== Homo sapiens HLA-DMA (HLA class II histocompatibility antigen, DM alpha chain) [P28067] ==

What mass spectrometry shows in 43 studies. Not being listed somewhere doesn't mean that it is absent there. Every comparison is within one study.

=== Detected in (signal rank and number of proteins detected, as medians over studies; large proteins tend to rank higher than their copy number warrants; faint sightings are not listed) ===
• iPSC-derived microglia [#840 of 6500 (3 studies, 610 to 3200)]
• jejunal mucosa [#1100 of 6400 (1 study)]
• circulating osteoprogenitor cells [#940 of 2900 (1 study)]
• monocyte-derived macrophages [#1300 of 5000 (6 studies, 190 to 2500)]
• monocyte-derived mature dendritic cells (Homo sapiens with Human alphaherpesvirus 2) [#1100 of 3900 (1 study)]
• jejunal enterocytes [#1600 of 6200 (1 study)]
• mature monocyte-derived dendritic cells (Homo sapiens with human herpesvirus 2) [#1300 of 3800 (1 study)]
• monocyte-derived mature dendritic cells (Homo sapiens with Human alphaherpesvirus 1) [#1300 of 3900 (1 study)]
• monocyte-derived mature dendritic cells [#1300 of 3900 (1 study)]
• mature monocyte-derived dendritic cells (Homo sapiens with human herpesvirus 1) [#1400 of 3800 (1 study)]
• mature monocyte-derived dendritic cells [#1500 of 3800 (1 study)]
• macrophages [#1700 of 3600 (2 studies, 920 to 2500)]
• iPSC-derived macrophages [#2800 of 9100 (1 study)]
• RC-K8 cells [#2700 of 7800 (1 study)]
• lymphoblastoid cells [#1700 of 2700 (1 study)]
• ovarian tumor [#2900 of 7700 (2 studies, 2600 to 3200)]
• AML cells [#2600 of 6000 (1 study)]
• thoracic aorta [#2900 of 6800 (1 study)]
• chronic lymphocytic leukemia cells [#2000 of 3000 (1 study)]
• head and neck squamous cell carcinoma tumor [#4200 of 9200 (1 study)]
• mobilized peripheral blood CD34+ cells [#4000 of 8300 (1 study)]
• lung tumor [#3100 of 4700 (1 study)]
• MelJuSo cells [#3600 of 6700 (1 study)]
• CD8+ CAR-T cells [#3700 of 6400 (1 study)]
• LP-1 cells [#4200 of 8100 (1 study)]
• colorectal tumor [#5200 of 10000 (1 study)]
• pancreatic tumor [#4800 of 8200 (2 studies, 4000 to 5500)]
• lung [#5300 of 9800 (2 studies, 4700 to 5800)]
• leukemic stem/progenitor cells [#4800 of 7800 (1 study)]
• liver sinusoidal endothelial cells [#4700 of 6800 (1 study)]

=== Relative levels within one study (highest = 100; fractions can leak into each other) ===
• haematopoietic and lymphoid cancer cell lines 100, central nervous system cancer cell lines 16, endometrium cancer cell lines 15, bone cancer cell lines 14, down to autonomic ganglia cancer cell lines 1
• COG-LL-355h cells 100, KOPN-8 cells 61, Kasumi-10 cells 42, COG-LL-394h cells 38, down to Jurkat cells 1

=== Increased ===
• gemcitabine (20 nM, 24 h) vs untreated — human A375 melanoma cells — 2.9-fold (n=3)
• day 1 vs day 0 of neuronal differentiation — H9 human embryonic stem cells differentiating into induced neurons by NGN2 induction — 2.5-fold (n=2)
• day 2 vs day 0 of neuronal differentiation — H9 human embryonic stem cells differentiating into induced neurons by NGN2 induction — 1.4-fold (n=2)
• apical-out suspension culture vs Matrigel culture, both in differentiation medium for 6 days — human jejunal enteroids derived from adult stem cells — quantified only in Apical-out enteroids (n=4)
• LNCaP prostate cancer cells vs benign RWPE-1 cells, both in MEM — human LNCaP prostate cancer cells vs human RWPE-1 benign prostate epithelial cells — quantified only in LNCaP (n=3)
• IFN-γ (24 h) vs no IFN-γ, both with PTP4A1 siRNA — human NCI-H1944 lung adenocarcinoma cells — 1.3-fold (n=3)
• IFN-γ (48 h) vs no IFN-γ, both with PTP4A1 siRNA — human NCI-H1944 lung adenocarcinoma cells — 1.5-fold (n=3)

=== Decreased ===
• colorectal cancer tumor vs adjacent normal tissue — colon tissue from colorectal cancer patients — 1.7-fold (n=45)
• day 4 vs day 0 of neuronal differentiation — H9 human embryonic stem cells differentiating into induced neurons by NGN2 induction — 2.7-fold (n=2)
• day 6 vs day 0 of neuronal differentiation — H9 human embryonic stem cells differentiating into induced neurons by NGN2 induction — 3.2-fold (n=2)
• day 8 vs day 0 of neuronal differentiation — H9 human embryonic stem cells differentiating into induced neurons by NGN2 induction — 4.2-fold (n=2)
• day 10 vs day 0 of neuronal differentiation — H9 human embryonic stem cells differentiating into induced neurons by NGN2 induction — 3.9-fold (n=2)
• day 12 vs day 0 of neuronal differentiation — H9 human embryonic stem cells differentiating into induced neurons by NGN2 induction — 4.9-fold (n=2)
• squamous cell carcinoma vs adenocarcinoma — early-stage non-small cell lung cancer tumours — 1.5-fold (n=32)
• large cell neuroendocrine carcinoma vs adenocarcinoma — early-stage non-small cell lung cancer tumours — 1.4-fold (n=10)

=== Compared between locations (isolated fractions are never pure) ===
• FOXJ1-positive vs FOXJ1-negative epithelium — laser-microdissected epithelial cells from human fallopian tube lesions and high-grade serous carcinoma — 1.7-fold lower (n=25)